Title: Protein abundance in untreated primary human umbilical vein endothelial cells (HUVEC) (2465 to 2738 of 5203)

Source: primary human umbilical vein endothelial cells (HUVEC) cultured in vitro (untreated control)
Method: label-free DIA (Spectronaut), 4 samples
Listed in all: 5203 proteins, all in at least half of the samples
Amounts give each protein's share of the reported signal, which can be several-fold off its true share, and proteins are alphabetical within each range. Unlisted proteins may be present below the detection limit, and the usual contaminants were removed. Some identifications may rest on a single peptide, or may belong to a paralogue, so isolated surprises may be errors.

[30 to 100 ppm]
Alpha-aminoadipic semialdehyde synthase, mitochondrial (AASS)
ATP-binding cassette sub-family F member 3 (ABCF3)
Abl interactor 1 (ABI1)
Acyl-coenzyme A thioesterase 13 (ACOT13)
Acyl-coenzyme A thioesterase 8 (ACOT8)
Long-chain-fatty-acid--CoA ligase 1 (ACSL1)
Adhesion G protein-coupled receptor L4 (ADGRL4)
ADP-ribosylhydrolase ARH3 (ADPRS)
Glycogen debranching enzyme (AGL)
A-kinase anchor protein 14 (AKAP14)
Methylmalonate-semialdehyde/malonate-semialdehyde dehydrogenase [acylating], mitochondrial (ALDH6A1)
Rabankyrin-5 (ANKFY1)
Anoctamin-6 (ANO6)
AP-3 complex subunit sigma-1 (AP3S1)
Acid ceramidase (ASAH1)
Activating signal cointegrator 1 complex subunit 2 (ASCC2)
ATPase inhibitor, mitochondrial (ATP5IF1)
V-type proton ATPase subunit S1 (ATP6AP1)
Renin receptor (ATP6AP2)
Pre-mRNA-splicing factor SPF27 (BCAS2)
Breakpoint cluster region protein (BCR)
Caspase recruitment domain-containing protein 8 (CARD8)
CCN family member 2 (CCN2)
Ceramide synthase 2 (CERS2)
Protein cholesin (CHLSN)
Calcineurin B homologous protein 1 (CHP1)
CDGSH iron-sulfur domain-containing protein 2 (CISD2)
Chloride intracellular channel protein 2 (CLIC2)
CCR4-NOT transcription complex subunit 3 (CNOT3)
Cordon-bleu protein-like 1 (COBLL1)
Collagen alpha-1(V) chain (COL5A1)
Cleavage stimulation factor subunit 1 (CSTF1)
CYFIP-related Rac1 interactor A (CYRIA)
DDRGK domain-containing protein 1 (DDRGK1)
Probable ATP-dependent RNA helicase DDX47 (DDX47)
ATP-dependent RNA helicase DDX54 (DDX54)
Derlin-1 (DERL1)
Pre-mRNA-splicing factor ATP-dependent RNA helicase DHX16 (DHX16)
Protein C-mannosyl-transferase DPY19L1 (DPY19L1)
Ethylmalonyl-CoA decarboxylase (ECHDC1)
EGF-like repeat and discoidin I-like domain-containing protein 3 (EDIL3)
Protein EFR3 homolog A (EFR3A)
EGF domain-specific O-linked N-acetylglucosamine transferase (EOGT)
EPM2A-interacting protein 1 (EPM2AIP1)
Exocyst complex component 1 (EXOC1)
Leucine-rich repeat transmembrane protein FLRT2 (FLRT2)
Forkhead box protein K1 (FOXK1)
FYVE and coiled-coil domain-containing protein 1 (FYCO1)
GTPase-activating protein and VPS9 domain-containing protein 1 (GAPVD1)
GRIP and coiled-coil domain-containing protein 2 (GCC2)
Vitamin K-dependent gamma-carboxylase (GGCX)
GTPase IMAP family member 7 (GIMAP7)
Gap junction alpha-1 protein (GJA1)
Guanine nucleotide-binding protein subunit alpha-13 (GNA13)
Dihydroxyacetone phosphate acyltransferase (GNPAT)
GRIP1-associated protein 1 (GRIPAP1)
Glutamate-rich WD repeat-containing protein 1 (GRWD1)
Gasdermin-D (GSDMD)
Glycogen [starch] synthase, muscle (GYS1)
Histone H2A type 2-C (H2AC20/H2AC18)
Holocytochrome c-type synthase (HCCS)
Haloacid dehalogenase-like hydrolase domain-containing 5 (HDHD5)
Probable E3 ubiquitin-protein ligase HERC4 (HERC4)
HIG1 domain family member 1A, mitochondrial (HIGD1A)
HCLS1-binding protein 3 (HS1BP3)
Estradiol 17-beta-dehydrogenase 11 (HSD17B11)
Heat shock 70 kDa protein 1-like (HSPA1L)
Huntingtin-interacting protein K (HYPK)
Inosine-5'-monophosphate dehydrogenase 1 (IMPDH1)
KH domain-containing, RNA-binding, signal transduction-associated protein 3 (KHDRBS3)
LEM domain-containing protein 2 (LEMD2)
Lengsin (LGSN)
Large subunit GTPase 1 homolog (LSG1)
Methylcrotonoyl-CoA carboxylase beta chain, mitochondrial (MCCC2)
N(6)-adenosine-methyltransferase catalytic subunit METTL3 (METTL3)
Mitofusin-2 (MFN2)
rRNA methyltransferase 3, mitochondrial (MRM3)
Large ribosomal subunit protein mL63 (MRPL57)
Small ribosomal subunit protein uS17m (MRPS17)
MutS protein homolog 5 (MSH5)
Metastasis-associated protein MTA3 (MTA3)
Metaxin-2 (MTX2)
Myosin-7 (MYH7)
Condensin complex subunit 2 (NCAPH)
NADH dehydrogenase [ubiquinone] 1 beta subcomplex subunit 8, mitochondrial (NDUFB8)
Serine/threonine-protein kinase Nek7 (NEK7)
Nuclear factor NF-kappa-B p105 subunit (NFKB1)
NFU1 iron-sulfur cluster scaffold homolog, mitochondrial (NFU1)
Na(+)/H(+) exchange regulatory cofactor NHE-RF2 (NHERF2)
NHL repeat-containing protein 2 (NHLRC2)
Protein Niban 1 (NIBAN1)
Omega-amidase NIT2 (NIT2)
Glycylpeptide N-tetradecanoyltransferase 2 (NMT2)
Neuropilin-2 (NRP2)
Cytosolic purine 5'-nucleotidase (NT5C2)
Protein numb homolog (NUMB)
Nuclear pore complex protein Nup50 (NUP50)
Nuclear pore complex protein Nup88 (NUP88)
Oligosaccharyltransferase complex subunit OSTC (OSTC)
Poly(A) polymerase alpha (PAPOLA)
Protein PBDC1 (PBDC1)
Pre-B-cell leukemia transcription factor-interacting protein 1 (PBXIP1)
Phosphatidylinositol 4-kinase type 2-alpha (PI4K2A)
Phosphatidylinositol 4-kinase alpha (PI4KA)
Pleckstrin homology domain-containing family O member 2 (PLEKHO2)
DNA-directed RNA polymerase II subunit RPB3 (POLR2C)
DNA-directed RNA polymerases I, II, and III subunit RPABC1 (POLR2E)
DNA-directed RNA polymerases I, II, and III subunit RPABC3 (POLR2H)
Peptidyl-prolyl cis-trans isomerase H (PPIH)
Serine/threonine-protein phosphatase 4 catalytic subunit (PPP4C)
Phosphatidylinositol 3,4,5-trisphosphate-dependent Rac exchanger 1 protein (PREX1)
5'-AMP-activated protein kinase catalytic subunit alpha-1 (PRKAA1)
cAMP-dependent protein kinase type II-beta regulatory subunit (PRKAR2B)
Serine/threonine-protein kinase PRP4 homolog (PRP4K)
Pre-mRNA-splicing factor 38B (PRPF38B)
Proteasome activator complex subunit 4 (PSME4)
Proteasome assembly chaperone 2 (PSMG2)
Phosphoserine phosphatase (PSPH)
Tyrosine-protein phosphatase non-receptor type 14 (PTPN14)
Transcriptional regulator protein Pur-beta (PURB)
Pseudouridylate synthase 1 homolog (PUS1)
Ras GTPase-activating protein 1 (RASA1)
RNA-binding protein 10 (RBM10)
RNA-binding protein 15 (RBM15)
RNA-binding protein 28 (RBM28)
Retinol-binding protein 1 (RBP1)
Replication factor C subunit 1 (RFC1)
Rho family-interacting cell polarization regulator 1 (RIPOR1)
Regulator of microtubule dynamics protein 1 (RMDN1)
Regulation of nuclear pre-mRNA domain-containing protein 1B (RPRD1B)
Ras-related GTP-binding protein A (RRAGA)
RNA polymerase-associated protein RTF1 homolog (RTF1)
Retinoic acid receptor RXR-alpha (RXRA/RXRB)
Protein transport protein Sec23B (SEC23B)
Septin-10 (SEPTIN10)
Monocarboxylate transporter 4 (SLC16A3)
Electrogenic aspartate/glutamate antiporter SLC25A12, mitochondrial (SLC25A12)
Choline transporter-like protein 2 (SLC44A2)
Mothers against decapentaplegic homolog 3 (SMAD3)
SWI/SNF-related matrix-associated actin-dependent regulator of chromatin subfamily E member 1 (SMARCE1)
Sphingomyelin phosphodiesterase (SMPD1)
Superoxide dismutase [Mn], mitochondrial (SOD2)
Signal transducing adapter molecule 1 (STAM)
Syntaxin-18 (STX18)
Syntaxin-binding protein 1 (STXBP1)
Surfeit locus protein 6 (SURF6)
TBC1 domain family member 2A (TBC1D2)
F-box-like/WD repeat-containing protein TBL1XR1 (TBL1XR1)
Mitochondrial import inner membrane translocase subunit Tim10 (TIMM10)
Transmembrane protein 205 (TMEM205)
Elongation factor Ts, mitochondrial (TSFM)
Thioredoxin reductase 2, mitochondrial (TXNRD2)
Uveal autoantigen with coiled-coil domains and ankyrin repeats (UACA)
Ubiquitin-protein ligase E3C (UBE3C)
Ubiquitin carboxyl-terminal hydrolase 47 (USP47)
Vesicle-associated membrane protein 5 (VAMP5)
Vacuolar protein sorting-associated protein 11 homolog (VPS11)
Vacuolar protein sorting-associated protein 18 homolog (VPS18)
Vacuolar protein sorting-associated protein 28 homolog (VPS28)
VPS35 endosomal protein-sorting factor-like (VPS35L)
Vacuolar protein sorting-associated protein 45 (VPS45)
WW domain-containing transcription regulator protein 1 (WWTR1)
Pre-mRNA-splicing factor SYF1 (XAB2)
Xyloside xylosyltransferase 1 (XXYLT1)
3'-5' RNA helicase YTHDC2 (YTHDC2)
YTH domain-containing family protein 3 (YTHDF3)
Zinc finger CCCH domain-containing protein 15 (ZC3H15)

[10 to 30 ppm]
Acireductone dioxygenase (ADI1)
Protein argonaute-2 (AGO2)
Protein ELYS (AHCTF1)
A-kinase anchor protein 13 (AKAP13)
RAC-alpha serine/threonine-protein kinase (AKT1)
Dolichyl-phosphate beta-glucosyltransferase (ALG5)
DCC-interacting protein 13-alpha (APPL1)
ADP-ribosylation factor-like protein 8A (ARL8A)
Armadillo repeat-containing X-linked protein 1 (ARMCX1)
Dehydrogenase/reductase SDR family member 6 (BDH2)
E3 ubiquitin-protein ligase CBL (CBL)
CCAAT/enhancer-binding protein zeta (CEBPZ)
CUGBP Elav-like family member 1 (CELF1)
Ceramide kinase-like protein (CERKL)
Calcium homeostasis endoplasmic reticulum protein (CHERP)
Charged multivesicular body protein 1b (CHMP1B)
Charged multivesicular body protein 3 (CHMP3)
CLIP-associating protein 2 (CLASP2)
Protein canopy homolog 4 (CNPY4)
COP9 signalosome complex subunit 7a (COPS7A)
Cytochrome c oxidase assembly protein COX20, mitochondrial (COX20)
Cleavage and polyadenylation specificity factor subunit 3 (CPSF3)
Cullin-4A (CUL4A)
CWF19-like protein 1 (CWF19L1)
Deoxycytidylate deaminase (DCTD)
L-xylulose reductase (DCXR)
Dynein light chain Tctex-type 1 (DYNLT1)
Ecto-NOX disulfide-thiol exchanger 2 (ENOX2)
Ectonucleoside triphosphate diphosphohydrolase 1 (ENTPD1)
Oxaloacetate tautomerase FAHD2A, mitochondrial (FAHD2A)
Fermitin family homolog 1 (FERMT1)
Peptidyl-prolyl cis-trans isomerase FKBP7 (FKBP7)
Formin-binding protein 1-like (FNBP1L)
Ferritin light chain (FTL)
Alpha-ketoglutarate-dependent dioxygenase FTO (FTO)
Cyclin-G-associated kinase (GAK)
Glutamine amidotransferase-like class 1 domain-containing protein 1 (GATD1)
Progranulin (GRN)
Guanylate kinase (GUK1)
Beta-glucuronidase (GUSB)
Non-histone chromosomal protein HMG-14 (HMGN1)
Heat shock factor-binding protein 1 (HSBP1)
Immunoglobulin-binding protein 1 (IGBP1)
Isochorismatase domain-containing protein 1 (ISOC1)
Ragulator complex protein LAMTOR3 (LAMTOR3)
Ribosomal biogenesis protein LAS1L (LAS1L)
DNA ligase 1 (LIG1)
Alpha-2-macroglobulin receptor-associated protein (LRPAP1)
Putative RNA-binding protein Luc7-like 1 (LUC7L)
MAPK-interacting and spindle-stabilizing protein-like (MAPK1IP1L)
Mediator of RNA polymerase II transcription subunit 30 (MED30)
Methionine aminopeptidase 1 (METAP1)
[F-actin]-monooxygenase MICAL2 (MICAL2)
Large ribosomal subunit protein bL17m (MRPL17)
Large ribosomal subunit protein uL22m (MRPL22)
Large ribosomal subunit protein mL43 (MRPL43)
Large ribosomal subunit protein mL44 (MRPL44)
Large ribosomal subunit protein mL62 (MRPL58)
Large ribosomal subunit protein mL66 (MRPS18A)
Small ribosomal subunit protein mS25 (MRPS25)
c-Myc-binding protein (MYCBP)
NBAS subunit of NRZ tethering complex (NBAS)
NADH dehydrogenase [ubiquinone] 1 beta subcomplex subunit 4 (NDUFB4)
NADH dehydrogenase [ubiquinone] iron-sulfur protein 7, mitochondrial (NDUFS7)
H/ACA ribonucleoprotein complex subunit 2 (NHP2)
COUP transcription factor 2 (NR2F2)
Bis(5'-nucleosyl)-tetraphosphatase [asymmetrical] (NUDT2)
FMR1-interacting protein NUFIP2 (NUFIP2)
tRNA N6-adenosine threonylcarbamoyltransferase (OSGEP)
PEST proteolytic signal-containing nuclear protein (PCNP)
Prefoldin subunit 4 (PFDN4)
Phosphatidylinositol 4-phosphate 3-kinase C2 domain-containing subunit alpha (PIK3C2A)
Cytoplasmic phosphatidylinositol transfer protein 1 (PITPNC1)
Peptidyl-prolyl cis-trans isomerase E (PPIE)
Serine/threonine-protein phosphatase 2A 65 kDa regulatory subunit A beta isoform (PPP2R1B)
Serine/threonine-protein phosphatase 2A 56 kDa regulatory subunit gamma isoform (PPP2R5C)
Calcineurin subunit B type 1 (PPP3R1)
Serine/threonine-protein phosphatase 6 regulatory subunit 3 (PPP6R3)
Serine/threonine-protein kinase D2 (PRKD2)
Poliovirus receptor (PVR)
Ras-related protein Rab-21 (RAB21)
Rab GTPase-binding effector protein 1 (RABEP1)
Ral GTPase-activating protein subunit beta (RALGAPB)
Ribonucleoprotein PTB-binding 1 (RAVER1)
Transforming protein RhoA (RHOA)
RAD50-interacting protein 1 (RINT1)
Ribulose-phosphate 3-epimerase (RPE)
Ribonucleoside-diphosphate reductase subunit M2 B (RRM2B)
Septin-8 (SEPTIN8)
Leukocyte elastase inhibitor (SERPINB1)
U2 small nuclear ribonucleoprotein B'' (SNRPB2)
Sorting nexin-17 (SNX17)
Sorting nexin-5 (SNX5)
Beta-galactoside alpha-2,6-sialyltransferase 1 (ST6GAL1)
Transmembrane protein 87B (TMEM87B)
Trafficking protein particle complex subunit 3 (TRAPPC3)
Gamma-tubulin complex component 3 (TUBGCP3)
Ubiquitin conjugation factor E4 A (UBE4A)
Nucleolar pre-ribosomal-associated protein 1 (URB1)
Vacuole membrane protein 1 (VMP1)
Vacuolar protein sorting-associated protein 4A (VPS4A)
Vacuolar protein sorting-associated protein 52 homolog (VPS52)
von Willebrand factor A domain-containing protein 8 (VWA8)
tRNA (34-2'-O)-methyltransferase regulator WDR6 (WDR6)
Protein YIF1B (YIF1B)
Zinc finger CCCH-type antiviral protein 1-like (ZC3HAV1L)
NFX1-type zinc finger-containing protein 1 (ZNFX1)